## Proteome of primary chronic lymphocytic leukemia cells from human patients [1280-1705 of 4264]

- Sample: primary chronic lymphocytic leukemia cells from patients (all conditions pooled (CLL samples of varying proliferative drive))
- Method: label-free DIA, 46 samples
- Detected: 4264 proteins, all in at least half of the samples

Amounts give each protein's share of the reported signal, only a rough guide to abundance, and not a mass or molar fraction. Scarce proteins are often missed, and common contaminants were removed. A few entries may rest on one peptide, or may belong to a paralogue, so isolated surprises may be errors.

1280. NADH dehydrogenase [ubiquinone] 1 alpha subcomplex subunit 13 (NDUFA13); 78 ppm
1281. Dolichyl-diphosphooligosaccharide--protein glycosyltransferase subunit DAD1 (DAD1); 78 ppm
1282. Transcriptional activator protein Pur-alpha (PURA); 78 ppm
1283. Deaminated glutathione amidase (NIT1); 78 ppm
1284. Y-box-binding protein 1 (YBX1); 78 ppm
1285. Ras suppressor protein 1 (RSU1); 78 ppm
1286. Guanine nucleotide-binding protein subunit alpha-13 (GNA13); 78 ppm
1287. DNA-directed RNA polymerase II subunit RPB1 (POLR2A); 78 ppm
1288. Cohesin subunit SA-2 (STAG2); 78 ppm
1289. Translationally-controlled tumor protein (TPT1); 78 ppm
1290. NADH dehydrogenase [ubiquinone] 1 alpha subcomplex subunit 8 (NDUFA8); 78 ppm
1291. Interferon regulatory factor 8 (IRF8); 78 ppm
1292. Phenylalanine--tRNA ligase alpha subunit (FARSA); 78 ppm
1293. Mitochondrial-processing peptidase subunit beta (PMPCB); 77 ppm
1294. Ran-binding protein 3 (RANBP3); 77 ppm
1295. F-actin-capping protein subunit alpha-2 (CAPZA2); 77 ppm
1296. Sorting nexin-18 (SNX18); 77 ppm
1297. Eukaryotic translation initiation factor 6 (EIF6); 77 ppm
1298. Large ribosomal subunit protein bL12m (MRPL12); 77 ppm
1299. Reticulon-4 (RTN4); 77 ppm
1300. Leukosialin (SPN); 77 ppm
1301. Heat shock protein 105 kDa (HSPH1); 77 ppm
1302. cAMP-dependent protein kinase type II-alpha regulatory subunit (PRKAR2A); 77 ppm
1303. Exosome RNA helicase MTR4 (MTREX); 77 ppm
1304. Coatomer subunit beta (COPB1); 77 ppm
1305. Prefoldin subunit 5 (PFDN5); 77 ppm
1306. Ras-related protein Rap-1b (RAP1B); 77 ppm
1307. Phosphopantothenate--cysteine ligase (PPCS); 76 ppm
1308. DNA dC->dU-editing enzyme APOBEC-3G (APOBEC3G); 76 ppm
1309. Pre-mRNA 3'-end-processing factor FIP1 (FIP1L1); 76 ppm
1310. Crk-like protein (CRKL); 76 ppm
1311. ATP-dependent 6-phosphofructokinase, platelet type (PFKP); 76 ppm
1312. Sister chromatid cohesion protein PDS5 homolog B (PDS5B); 76 ppm
1313. Deoxycytidine kinase (DCK); 76 ppm
1314. Pyrroline-5-carboxylate reductase 3 (PYCR3); 76 ppm
1315. Actin-like protein 6A (ACTL6A); 75 ppm
1316. Mitochondrial proton/calcium exchanger protein (LETM1); 75 ppm
1317. SH3 domain-binding protein 1 (SH3BP1); 75 ppm
1318. Inorganic pyrophosphatase 2, mitochondrial (PPA2); 75 ppm
1319. NEDD8-activating enzyme E1 regulatory subunit (NAE1); 75 ppm
1320. Translocation protein SEC62 (SEC62); 75 ppm
1321. Antigen peptide transporter 2 (TAP2); 75 ppm
1322. DNA replication licensing factor MCM3 (MCM3); 75 ppm
1323. Cytokine receptor-like factor 3 (CRLF3); 75 ppm
1324. Peptidyl-prolyl cis-trans isomerase-like 3 (PPIL3); 75 ppm
1325. Amyloid beta A4 precursor protein-binding family B member 1-interacting protein (APBB1IP); 75 ppm
1326. tRNA N6-adenosine threonylcarbamoyltransferase (OSGEP); 75 ppm
1327. Charged multivesicular body protein 4a (CHMP4A); 74 ppm
1328. Medium-chain acyl-CoA ligase ACSF2, mitochondrial (ACSF2); 74 ppm
1329. Choline-phosphate cytidylyltransferase A (PCYT1A); 74 ppm
1330. Glucosamine-6-phosphate deaminase 2 (GNPDA2); 74 ppm
1331. SH3 domain-containing kinase-binding protein 1 (SH3KBP1); 74 ppm
1332. Peptidyl-prolyl cis-trans isomerase FKBP5 (FKBP5); 74 ppm
1333. SAFB-like transcription modulator (SLTM); 74 ppm
1334. ATM interactor (ATMIN); 74 ppm
1335. Splicing factor 3B subunit 5 (SF3B5); 74 ppm
1336. Nuclear pore complex protein Nup155 (NUP155); 74 ppm
1337. Protein transport protein Sec23B (SEC23B); 73 ppm
1338. Nucleolar and coiled-body phosphoprotein 1 (NOLC1); 73 ppm
1339. Flavin reductase (NADPH) (BLVRB); 73 ppm
1340. Guanylate-binding protein 2 (GBP2); 73 ppm
1341. Mesencephalic astrocyte-derived neurotrophic factor (MANF); 73 ppm
1342. Transmembrane emp24 domain-containing protein 5 (TMED5); 73 ppm
1343. Serine/threonine-protein kinase 24 (STK24); 73 ppm
1344. Zinc finger CCHC domain-containing protein 8 (ZCCHC8); 73 ppm
1345. Ras-related protein Rab-31 (RAB31/RAB22A); 73 ppm
1346. Signal peptide peptidase (HM13); 73 ppm
1347. Large ribosomal subunit protein uL29 (RPL35); 73 ppm
1348. CDGSH iron-sulfur domain-containing protein 1 (CISD1); 73 ppm
1349. Methylosome protein WDR77 (WDR77); 73 ppm
1350. Proteasome subunit beta type-10 (PSMB10); 73 ppm
1351. Ubiquitin carboxyl-terminal hydrolase isozyme L5 (UCHL5); 73 ppm
1352. Cathepsin B (CTSB); 72 ppm
1353. Hepatoma-derived growth factor-related protein 2 (HDGFL2); 72 ppm
1354. Cytochrome c oxidase subunit 7A2-like, mitochondrial (COX7A2L); 72 ppm
1355. Y-FGCZCont00319; 72 ppm
1356. ATP-dependent RNA helicase DDX19A (DDX19A); 72 ppm
1357. (3R)-3-hydroxyacyl-CoA dehydrogenase (HSD17B8); 72 ppm
1358. Serine/arginine-rich splicing factor 11 (SRSF11); 72 ppm
1359. Optic atrophy 3 protein (OPA3); 72 ppm
1360. Protein 4.1 (EPB41); 72 ppm
1361. Serine--tRNA ligase, mitochondrial (SARS2); 72 ppm
1362. Peflin (PEF1); 72 ppm
1363. Prefoldin subunit 6 (PFDN6); 71 ppm
1364. Small ribosomal subunit protein uS19 (RPS15); 71 ppm
1365. Zinc finger protein 706 (ZNF706); 71 ppm, found in 44 of 46
1366. Polymerase delta-interacting protein 3 (POLDIP3); 71 ppm
1367. Serine/threonine-protein phosphatase PP1-gamma catalytic subunit (PPP1CC); 71 ppm
1368. 17S U2 SnRNP complex component HTATSF1 (HTATSF1); 71 ppm
1369. Protein PAXX (PAXX); 71 ppm
1370. AP-2 complex subunit alpha-1 (AP2A1); 71 ppm
1371. Sarcoplasmic/endoplasmic reticulum calcium ATPase 2 (ATP2A2); 71 ppm
1372. Dynein axonemal assembly factor 10 (DNAAF10); 71 ppm, found in 44 of 46
1373. HLA class II histocompatibility antigen, DQ beta 1 chain (HLA-DQB1); 71 ppm
1374. Heme oxygenase 1 (HMOX1); 71 ppm
1375. Putative heat shock protein HSP 90-alpha A4 (HSP90AA4P); 71 ppm
1376. Eukaryotic translation initiation factor 4 gamma 2 (EIF4G2); 71 ppm
1377. Protein CDV3 homolog (CDV3); 71 ppm
1378. CDGSH iron-sulfur domain-containing protein 2 (CISD2); 71 ppm
1379. Proteasome inhibitor PI31 subunit (PSMF1); 70 ppm
1380. Carabin (TBC1D10C); 70 ppm
1381. DnaJ homolog subfamily C member 9 (DNAJC9); 70 ppm
1382. Signal transducer and activator of transcription 6 (STAT6); 70 ppm
1383. Nuclear respiratory factor 1 (NRF1); 70 ppm
1384. Tumor necrosis factor alpha-induced protein 8 (TNFAIP8); 70 ppm
1385. Serine/threonine-protein kinase OSR1 (OXSR1); 70 ppm
1386. S-adenosylhomocysteine hydrolase-like protein 1 (AHCYL1); 70 ppm
1387. Guanine nucleotide exchange factor MSS4 (RABIF); 70 ppm
1388. Proteasomal ubiquitin receptor ADRM1 (ADRM1); 70 ppm
1389. Glycogenin-1 (GYG1); 70 ppm
1390. Serine protease HTRA2, mitochondrial (HTRA2); 70 ppm
1391. SWI/SNF-related matrix-associated actin-dependent regulator of chromatin subfamily A member 2 (SMARCA2); 70 ppm
1392. Clathrin light chain B (CLTB); 70 ppm
1393. Selenocysteine insertion sequence-binding protein 2 (SECISBP2); 70 ppm
1394. Small glutamine-rich tetratricopeptide repeat-containing protein alpha (SGTA); 70 ppm
1395. CD2-associated protein (CD2AP); 70 ppm
1396. 2-aminoethanethiol dioxygenase (ADO); 70 ppm
1397. Gamma-glutamylcyclotransferase (GGCT); 69 ppm
1398. ATP-binding cassette sub-family E member 1 (ABCE1); 69 ppm
1399. Cleavage and polyadenylation specificity factor subunit 1 (CPSF1); 69 ppm
1400. NEDD8-activating enzyme E1 catalytic subunit (UBA3); 69 ppm
1401. Elongin-C (ELOC); 69 ppm
1402. Small integral membrane protein 20 (SMIM20); 69 ppm
1403. mRNA export factor RAE1 (RAE1); 69 ppm
1404. Translin-associated protein X (TSNAX); 69 ppm
1405. DNA replication licensing factor MCM5 (MCM5); 69 ppm
1406. Cytochrome b5 type B (CYB5B); 69 ppm
1407. Glutaredoxin-3 (GLRX3); 69 ppm
1408. Alanine--tRNA ligase, cytoplasmic (AARS1); 69 ppm
1409. Cation-dependent mannose-6-phosphate receptor (M6PR); 69 ppm
1410. Protein FAM162A (FAM162A); 69 ppm
1411. Copine-5 (CPNE5); 69 ppm
1412. Eukaryotic translation initiation factor 3 subunit J (EIF3J); 69 ppm
1413. F-box-like/WD repeat-containing protein TBL1X (TBL1X); 69 ppm
1414. Sorting and assembly machinery component 50 homolog (SAMM50); 68 ppm
1415. Calcium homeostasis endoplasmic reticulum protein (CHERP); 68 ppm
1416. Mitogen-activated protein kinase 13 (MAPK13); 68 ppm
1417. Phosphoribosylformylglycinamidine synthase (PFAS); 68 ppm
1418. Coatomer subunit gamma-2 (COPG2); 68 ppm
1419. Multifunctional methyltransferase subunit TRM112-like protein (TRMT112); 68 ppm
1420. Cytoplasmic dynein 1 light intermediate chain 1 (DYNC1LI1); 68 ppm
1421. Serine/arginine-rich splicing factor 5 (SRSF5); 68 ppm
1422. Transcription factor BTF3 homolog 4 (BTF3L4); 68 ppm
1423. Peptidyl-prolyl cis-trans isomerase H (PPIH); 68 ppm
1424. Isoleucine--tRNA ligase, cytoplasmic (IARS1); 68 ppm
1425. Beta-catenin-like protein 1 (CTNNBL1); 68 ppm
1426. Putative hydrolase DDAH2 (DDAH2); 68 ppm
1427. Apoptosis regulator Bcl-2 (BCL2); 68 ppm
1428. Vacuolar protein sorting-associated protein 29 (VPS29); 68 ppm
1429. NADH dehydrogenase [ubiquinone] 1 alpha subcomplex subunit 12 (NDUFA12); 67 ppm
1430. Acid ceramidase (ASAH1); 67 ppm
1431. MOB-like protein phocein (MOB4); 67 ppm
1432. Zinc finger protein 512 (ZNF512); 67 ppm
1433. Pre-mRNA-splicing factor 38A (PRPF38A); 67 ppm
1434. Heat shock protein beta-1 (HSPB1); 67 ppm, found in 45 of 46
1435. Pinin (PNN); 67 ppm
1436. Transcription elongation factor SPT5 (SUPT5H); 67 ppm
1437. Peptidyl-prolyl cis-trans isomerase NIMA-interacting 4 (PIN4); 67 ppm
1438. Isoamyl acetate-hydrolyzing esterase 1 homolog (IAH1); 67 ppm
1439. Ribose-5-phosphate isomerase (RPIA); 67 ppm
1440. Transmembrane emp24 domain-containing protein 10 (TMED10); 67 ppm
1441. Dedicator of cytokinesis protein 10 (DOCK10); 67 ppm
1442. Immunoglobulin lambda-like polypeptide 5 (IGLL5); 67 ppm, found in 36 of 46
1443. WW domain-binding protein 11 (WBP11); 66 ppm
1444. dCTP pyrophosphatase 1 (DCTPP1); 66 ppm
1445. Pre-mRNA-splicing factor RBM22 (RBM22); 66 ppm
1446. MYG1 exonuclease (MYG1); 66 ppm
1447. D-glutamate cyclase, mitochondrial (DGLUCY); 66 ppm, found in 45 of 46
1448. Stomatin-like protein 2, mitochondrial (STOML2); 66 ppm
1449. Elongin-B (ELOB); 65 ppm
1450. Phosphatidylinositol 5-phosphate 4-kinase type-2 alpha (PIP4K2A); 65 ppm
1451. Ras-specific guanine nucleotide-releasing factor RalGPS2 (RALGPS2); 65 ppm
1452. 26S proteasome regulatory subunit 4 (PSMC1); 65 ppm
1453. 28S rRNA (cytosine(4447)-C(5))-methyltransferase (NOP2); 65 ppm
1454. Phosphatidylinositol-3-phosphatase SAC1 (SACM1L); 65 ppm
1455. CD48 antigen (CD48); 65 ppm
1456. Ribosome-binding protein 1 (RRBP1); 65 ppm
1457. GMP synthase [glutamine-hydrolyzing] (GMPS); 65 ppm
1458. Opioid growth factor receptor (OGFR); 65 ppm
1459. Nuclear receptor coactivator 5 (NCOA5); 65 ppm
1460. Spermidine synthase (SRM); 65 ppm
1461. Sorting nexin-12 (SNX12); 65 ppm
1462. NADH dehydrogenase [ubiquinone] 1 beta subcomplex subunit 9 (NDUFB9); 65 ppm
1463. DNA-directed RNA polymerases I, II, and III subunit RPABC1 (POLR2E); 65 ppm
1464. Heme oxygenase 2 (HMOX2); 65 ppm
1465. CDKN2A-interacting protein (CDKN2AIP); 65 ppm
1466. Pyruvate dehydrogenase phosphatase regulatory subunit, mitochondrial (PDPR); 64 ppm
1467. Nicotinamide phosphoribosyltransferase (NAMPT); 64 ppm
1468. Phosphoinositide 3-kinase adapter protein 1 (PIK3AP1); 64 ppm
1469. Dolichol-phosphate mannosyltransferase subunit 1 (DPM1); 64 ppm
1470. Thioredoxin-related transmembrane protein 4 (TMX4); 64 ppm
1471. Torsin-1A-interacting protein 1 (TOR1AIP1); 64 ppm
1472. Acylglycerol kinase, mitochondrial (AGK); 64 ppm
1473. Transcription initiation factor TFIID subunit 1 (TAF1); 64 ppm, found in 41 of 46
1474. Guanine nucleotide-binding protein G(I)/G(S)/G(O) subunit gamma-7 (GNG7); 64 ppm
1475. Cysteine--tRNA ligase, cytoplasmic (CARS1); 64 ppm
1476. AP-2 complex subunit mu (AP2M1); 64 ppm
1477. Cytoplasmic dynein 1 intermediate chain 2 (DYNC1I2); 64 ppm
1478. Adaptin ear-binding coat-associated protein 2 (NECAP2); 64 ppm
1479. CDK5 regulatory subunit-associated protein 3 (CDK5RAP3); 64 ppm
1480. Sister chromatid cohesion protein PDS5 homolog A (PDS5A); 63 ppm
1481. Guanine nucleotide-binding protein G(s) subunit alpha isoforms short (GNAS); 63 ppm
1482. Protein MIX23 (MIX23); 63 ppm
1483. Eukaryotic translation initiation factor 2 subunit 2 (EIF2S2); 63 ppm
1484. Lipopolysaccharide-responsive and beige-like anchor protein (LRBA); 63 ppm
1485. Short-chain specific acyl-CoA dehydrogenase, mitochondrial (ACADS); 63 ppm
1486. Nuclear factor NF-kappa-B p105 subunit (NFKB1); 63 ppm
1487. NAD(P)H-hydrate epimerase (NAXE); 63 ppm
1488. Sideroflexin-3 (SFXN3); 62 ppm
1489. DNA-directed RNA polymerase II subunit RPB2 (POLR2B); 62 ppm
1490. Cotranscriptional regulator ARB2A (ARB2A); 62 ppm
1491. ATP-dependent RNA helicase DDX18 (DDX18); 62 ppm
1492. Isochorismatase domain-containing protein 2 (ISOC2); 62 ppm
1493. Inosine triphosphate pyrophosphatase (ITPA); 62 ppm
1494. HLA class II histocompatibility antigen, DM beta chain (HLA-DMB); 62 ppm
1495. Haloacid dehalogenase-like hydrolase domain-containing protein 2 (HDHD2); 62 ppm
1496. Nuclear pore complex protein Nup88 (NUP88); 62 ppm
1497. Oligosaccharyltransferase complex subunit OSTC (OSTC); 62 ppm
1498. Pre-mRNA-splicing factor 38B (PRPF38B); 62 ppm
1499. 26S proteasome non-ATPase regulatory subunit 14 (PSMD14); 62 ppm
1500. Thioredoxin domain-containing protein 12 (TXNDC12); 62 ppm
1501. Mannose-1-phosphate guanylyltransferase catalytic subunit beta (GMPPB); 61 ppm
1502. UBX domain-containing protein 1 (UBXN1); 61 ppm
1503. ATP-dependent RNA helicase DDX3X (DDX3X); 61 ppm
1504. T-cell surface glycoprotein CD5 (CD5); 61 ppm
1505. eIF5-mimic protein 2 (BZW1); 61 ppm
1506. Pro-cathepsin H (CTSH); 61 ppm
1507. Ubiquitin-conjugating enzyme E2 D1 (UBE2D1/UBE2D4); 61 ppm, found in 43 of 46
1508. Golgi reassembly-stacking protein 2 (GORASP2); 61 ppm
1509. EKC/KEOPS complex subunit LAGE3 (LAGE3); 61 ppm
1510. Ubiquitin-associated protein 2-like (UBAP2L); 61 ppm
1511. Peptidyl-prolyl cis-trans isomerase-like 1 (PPIL1); 61 ppm
1512. HLA class II histocompatibility antigen, DO alpha chain (HLA-DOA); 61 ppm
1513. RNA-binding protein FXR2 (FXR2); 61 ppm
1514. Methionine--tRNA ligase, cytoplasmic (MARS1); 61 ppm
1515. Protein O-GlcNAcase (OGA); 61 ppm
1516. Cathepsin G (CTSG); 60 ppm
1517. Leydig cell tumor 10 kDa protein homolog (C19orf53); 60 ppm
1518. MICOS complex subunit MIC26 (APOO); 60 ppm
1519. Reactive oxygen species modulator 1 (ROMO1); 60 ppm
1520. Rho guanine nucleotide exchange factor 2 (ARHGEF2); 60 ppm
1521. Iron-sulfur clusters transporter ABCB7, mitochondrial (ABCB7); 60 ppm
1522. FYVE, RhoGEF and PH domain-containing protein 3 (FGD3); 60 ppm
1523. RNA-binding protein 10 (RBM10); 60 ppm
1524. Nuclear pore complex protein Nup98-Nup96 (NUP98); 60 ppm
1525. Endoplasmic reticulum aminopeptidase 1 (ERAP1); 60 ppm
1526. Transcription initiation factor IIA subunit 2 (GTF2A2); 60 ppm
1527. Protein Red (IK); 60 ppm
1528. DnaJ homolog subfamily A member 3, mitochondrial (DNAJA3); 60 ppm
1529. UPF0696 protein C11orf68 (C11orf68); 60 ppm
1530. Coatomer subunit epsilon (COPE); 60 ppm
1531. Surfeit locus protein 6 (SURF6); 60 ppm
1532. Ras-related protein Ral-B (RALB); 60 ppm
1533. Dipeptidyl peptidase 2 (DPP7); 59 ppm
1534. Dehydrogenase/reductase SDR family member 4 (DHRS4); 59 ppm
1535. Leucine-rich repeat flightless-interacting protein 1 (LRRFIP1); 59 ppm
1536. U4/U6 small nuclear ribonucleoprotein Prp3 (PRPF3); 59 ppm
1537. Prefoldin subunit 3 (VBP1); 59 ppm
1538. Nucleoporin NUP35 (NUP35); 59 ppm
1539. COP9 signalosome complex subunit 1 (GPS1); 59 ppm
1540. Ribonuclease H2 subunit A (RNASEH2A); 58 ppm
1541. Eukaryotic translation initiation factor 4E (EIF4E); 58 ppm
1542. Serine/threonine-protein phosphatase 6 catalytic subunit (PPP6C); 58 ppm
1543. Synaptosomal-associated protein 23 (SNAP23); 58 ppm
1544. Transmembrane 9 superfamily member 3 (TM9SF3); 58 ppm
1545. Eukaryotic translation initiation factor 5B (EIF5B); 58 ppm
1546. Ribosomal RNA small subunit methyltransferase NEP1 (EMG1); 58 ppm
1547. mRNA cap guanine-N(7) methyltransferase (RNMT); 58 ppm
1548. GA-binding protein alpha chain (GABPA); 58 ppm
1549. NADH dehydrogenase [ubiquinone] 1 alpha subcomplex subunit 9, mitochondrial (NDUFA9); 58 ppm
1550. SWI/SNF-related matrix-associated actin-dependent regulator of chromatin subfamily B member 1 (SMARCB1); 58 ppm
1551. Marginal zone B- and B1-cell-specific protein (MZB1); 58 ppm
1552. Protein kinase C and casein kinase substrate in neurons protein 2 (PACSIN2); 58 ppm
1553. Nuclear transcription factor Y subunit gamma (NFYC); 58 ppm
1554. Acyl-coenzyme A thioesterase 9, mitochondrial (ACOT9); 58 ppm
1555. ADP-ribosylhydrolase ARH1 (ADPRH); 58 ppm
1556. Signal recognition particle subunit SRP68 (SRP68); 58 ppm
1557. U2 small nuclear ribonucleoprotein B'' (SNRPB2); 58 ppm
1558. Echinoderm microtubule-associated protein-like 4 (EML4); 58 ppm
1559. ADP-dependent glucokinase (ADPGK); 58 ppm
1560. Trafficking protein particle complex subunit 3 (TRAPPC3); 58 ppm
1561. Tyrosine-protein kinase Lck (LCK); 57 ppm
1562. Glutaryl-CoA dehydrogenase, mitochondrial (GCDH); 57 ppm
1563. Filamin-B (FLNB); 57 ppm
1564. Arginine--tRNA ligase, cytoplasmic (RARS1); 57 ppm
1565. Phosphomannomutase 2 (PMM2); 57 ppm
1566. Ester hydrolase C11orf54 (C11orf54); 57 ppm
1567. Retinol dehydrogenase 14 (RDH14); 57 ppm
1568. Tumor necrosis factor receptor superfamily member 5 (CD40); 57 ppm
1569. Vasodilator-stimulated phosphoprotein (VASP); 57 ppm
1570. Zinc finger CCCH-type antiviral protein 1 (ZC3HAV1); 57 ppm
1571. Methyl-CpG-binding domain protein 2 (MBD2); 57 ppm
1572. Tyrosine-protein phosphatase non-receptor type 11 (PTPN11); 57 ppm
1573. Aspartate aminotransferase, cytoplasmic (GOT1); 57 ppm
1574. Large ribosomal subunit protein mL66 (MRPS18A); 57 ppm
1575. Immunoglobulin lambda constant 2 (IGLC2/IGLC3); 57 ppm, found in 45 of 46
1576. Plasminogen receptor (KT) (PLGRKT); 56 ppm
1577. Caspase recruitment domain-containing protein 16 (CARD16); 56 ppm
1578. Nuclear pore complex protein Nup50 (NUP50); 56 ppm
1579. Ganglioside GM2 activator (GM2A); 56 ppm
1580. Serine/threonine-protein phosphatase 2A 55 kDa regulatory subunit B alpha isoform (PPP2R2A); 56 ppm
1581. U4/U6 small nuclear ribonucleoprotein Prp4 (PRPF4); 56 ppm
1582. AP-3 complex subunit sigma-1 (AP3S1); 56 ppm
1583. UMP-CMP kinase (CMPK1); 56 ppm
1584. Protein S100-A9 (S100A9); 56 ppm
1585. Migration and invasion enhancer 1 (MIEN1); 56 ppm
1586. WD repeat-containing protein 18 (WDR18); 56 ppm
1587. Ras-related protein Rab-1A (RAB1A); 56 ppm
1588. Serine/threonine-protein phosphatase PGAM5, mitochondrial (PGAM5); 56 ppm
1589. Vesicle-associated membrane protein 2 (VAMP2); 56 ppm
1590. Ras-related protein R-Ras2 (RRAS2); 56 ppm
1591. SPRY domain-containing protein 4 (SPRYD4); 56 ppm
1592. PRA1 family protein 2 (PRAF2); 56 ppm
1593. Protein IWS1 homolog (IWS1); 56 ppm
1594. Cullin-3 (CUL3); 56 ppm
1595. Ribose-phosphate pyrophosphokinase 2 (PRPS2); 55 ppm
1596. Splicing factor 3A subunit 2 (SF3A2); 55 ppm
1597. Protein transport protein Sec23A (SEC23A); 55 ppm
1598. Sorting nexin-9 (SNX9); 55 ppm
1599. V-type proton ATPase subunit G 1 (ATP6V1G1); 55 ppm
1600. Serine/arginine-rich splicing factor 4 (SRSF4); 55 ppm
1601. PHD finger protein 6 (PHF6); 55 ppm
1602. Stalled ribosome sensor GCN1 (GCN1); 55 ppm
1603. Zinc finger protein ubi-d4 (DPF2); 55 ppm
1604. Dynein light chain 2, cytoplasmic (DYNLL2); 55 ppm
1605. Galactose mutarotase (GALM); 55 ppm
1606. cAMP-regulated phosphoprotein 19 (ARPP19); 55 ppm
1607. COP9 signalosome complex subunit 2 (COPS2); 55 ppm
1608. Epidermal growth factor receptor substrate 15-like 1 (EPS15L1); 55 ppm
1609. Rho guanine nucleotide exchange factor 18 (ARHGEF18); 55 ppm
1610. SAM and SH3 domain-containing protein 3 (SASH3); 55 ppm
1611. SWI/SNF-related matrix-associated actin-dependent regulator of chromatin subfamily E member 1 (SMARCE1); 55 ppm
1612. Astrocytic phosphoprotein PEA-15 (PEA15); 54 ppm
1613. Protein LSM14 homolog A (LSM14A); 54 ppm
1614. Nuclear transcription factor Y subunit beta (NFYB); 54 ppm, found in 33 of 46
1615. Sp110 nuclear body protein (SP110); 54 ppm
1616. Endophilin-B1 (SH3GLB1); 54 ppm
1617. NADH dehydrogenase [ubiquinone] iron-sulfur protein 8, mitochondrial (NDUFS8); 54 ppm
1618. GDP-mannose 4,6 dehydratase (GMDS); 54 ppm
1619. Protein RER1 (RER1); 54 ppm
1620. Glutamine--tRNA ligase (QARS1); 54 ppm
1621. Growth hormone-inducible transmembrane protein (GHITM); 54 ppm
1622. RAS protein activator like-3 (RASAL3); 54 ppm
1623. Hydroxysteroid dehydrogenase-like protein 2 (HSDL2); 54 ppm
1624. Large ribosomal subunit protein mL54 (MRPL54); 54 ppm
1625. 2',3'-cyclic-nucleotide 3'-phosphodiesterase (CNP); 54 ppm
1626. Microtubule-associated protein 1S (MAP1S); 54 ppm
1627. Nuclear pore complex protein Nup107 (NUP107); 54 ppm
1628. Short/branched chain specific acyl-CoA dehydrogenase, mitochondrial (ACADSB); 54 ppm
1629. Delta-aminolevulinic acid dehydratase (ALAD); 54 ppm
1630. 26S proteasome non-ATPase regulatory subunit 1 (PSMD1); 53 ppm
1631. Protein TFG (TFG); 53 ppm
1632. Disks large-associated protein 4 (DLGAP4); 53 ppm
1633. ATP synthase subunit s, mitochondrial (DMAC2L); 53 ppm
1634. Long-chain-fatty-acid--CoA ligase 1 (ACSL1); 53 ppm
1635. COP9 signalosome complex subunit 6 (COPS6); 53 ppm
1636. Protein dpy-30 homolog (DPY30); 53 ppm
1637. Endophilin-B2 (SH3GLB2); 53 ppm
1638. Jupiter microtubule associated homolog 2 (JPT2); 53 ppm
1639. Eukaryotic peptide chain release factor GTP-binding subunit ERF3A (GSPT1); 53 ppm
1640. Integrin-linked kinase-associated serine/threonine phosphatase 2C (ILKAP); 53 ppm
1641. EKC/KEOPS complex subunit TP53RK (TP53RK); 53 ppm
1642. Translocon-associated protein subunit gamma (SSR3); 53 ppm
1643. c-Myc-binding protein (MYCBP); 53 ppm
1644. SNARE-associated protein Snapin (SNAPIN); 53 ppm
1645. Tyrosine-protein kinase Fgr (FGR); 53 ppm
1646. Transcription initiation factor IIB (GTF2B); 53 ppm
1647. DNA-directed RNA polymerase II subunit RPB3 (POLR2C); 53 ppm
1648. WD repeat-containing protein 91 (WDR91); 53 ppm
1649. DnaJ homolog subfamily B member 11 (DNAJB11); 53 ppm
1650. CWF19-like protein 1 (CWF19L1); 52 ppm
1651. Cancer-related nucleoside-triphosphatase (NTPCR); 52 ppm
1652. Interferon regulatory factor 9 (IRF9); 52 ppm
1653. Peptidyl-prolyl cis-trans isomerase G (PPIG); 52 ppm
1654. BRISC and BRCA1-A complex member 2 (BABAM2); 52 ppm
1655. Vitamin K epoxide reductase complex subunit 1 (VKORC1); 52 ppm, found in 44 of 46
1656. E3 ubiquitin-protein ligase UHRF2 (UHRF2); 52 ppm
1657. Polyglutamine-binding protein 1 (PQBP1); 52 ppm
1658. NADH dehydrogenase [ubiquinone] 1 beta subcomplex subunit 7 (NDUFB7); 52 ppm
1659. Adipose-secreted signaling protein (ADISSP); 52 ppm
1660. Exocyst complex component 2 (EXOC2); 52 ppm
1661. Metaxin-1 (MTX1); 52 ppm
1662. Serine-protein kinase ATM (ATM); 52 ppm
1663. DNA-directed RNA polymerase II subunit RPB4 (POLR2D); 52 ppm
1664. Prenylcysteine oxidase 1 (PCYOX1); 52 ppm
1665. Mitochondrial-processing peptidase subunit alpha (PMPCA); 52 ppm
1666. NADH dehydrogenase [ubiquinone] iron-sulfur protein 4, mitochondrial (NDUFS4); 52 ppm
1667. Calcium-binding protein 39 (CAB39); 52 ppm
1668. RNA-binding protein 4 (RBM4); 52 ppm
1669. Protein SHQ1 homolog (SHQ1); 52 ppm
1670. Mannose-6-phosphate isomerase (MPI); 51 ppm
1671. Striatin (STRN); 51 ppm
1672. Clathrin interactor 1 (CLINT1); 51 ppm
1673. ATP-dependent RNA helicase DDX24 (DDX24); 51 ppm
1674. Multifunctional protein CAD (CAD); 51 ppm
1675. Adenylosuccinate lyase (ADSL); 51 ppm
1676. CAAX prenyl protease 1 homolog (ZMPSTE24); 51 ppm
1677. Iron-sulfur cluster assembly enzyme ISCU (ISCU); 51 ppm
1678. COP9 signalosome complex subunit 8 (COPS8); 51 ppm
1679. Vesicle-associated membrane protein-associated protein B/C (VAPB); 51 ppm
1680. RAS guanyl-releasing protein 2 (RASGRP2); 51 ppm
1681. Cullin-4B (CUL4B); 51 ppm
1682. Dedicator of cytokinesis protein 11 (DOCK11); 51 ppm
1683. Nuclear pore complex protein Nup153 (NUP153); 51 ppm
1684. Serine/threonine-protein phosphatase 6 regulatory subunit 2 (PPP6R2); 51 ppm
1685. Constitutive coactivator of PPAR-gamma-like protein 1 (FAM120A); 51 ppm
1686. N-acetylneuraminate-9-phosphate synthase (NANS); 51 ppm
1687. U5 small nuclear ribonucleoprotein TSSC4 (TSSC4); 51 ppm
1688. 2-oxoisovalerate dehydrogenase subunit alpha, mitochondrial (BCKDHA); 51 ppm
1689. Mitochondrial import inner membrane translocase subunit TIM50 (TIMM50); 51 ppm
1690. Dynamin-1-like protein (DNM1L); 51 ppm
1691. Guanine nucleotide-binding protein-like 1 (GNL1); 51 ppm
1692. TBC1 domain family member 17 (TBC1D17); 51 ppm
1693. Transcriptional repressor p66-alpha (GATAD2A); 51 ppm
1694. Fc receptor-like A (FCRLA); 50 ppm
1695. Membrane-bound acylglycerophosphatidylinositol O-acyltransferase MBOAT7 (MBOAT7); 50 ppm
1696. Mitochondrial import inner membrane translocase subunit Tim22 (TIMM22); 50 ppm
1697. Luc7-like protein 3 (LUC7L3); 50 ppm
1698. CCA tRNA nucleotidyltransferase 1, mitochondrial (TRNT1); 50 ppm
1699. Sorting nexin-1 (SNX1); 50 ppm
1700. TBC1 domain family member 5 (TBC1D5); 50 ppm
1701. Tyrosine-protein kinase BAZ1B (BAZ1B); 50 ppm
1702. Lysophospholipase-like protein 1 (LYPLAL1); 50 ppm
1703. Thimet oligopeptidase (THOP1); 50 ppm
1704. UDP-glucuronosyltransferase 2B17 (UGT2B17/UGT2B15); 50 ppm
1705. Eukaryotic peptide chain release factor GTP-binding subunit ERF3B (GSPT2); 50 ppm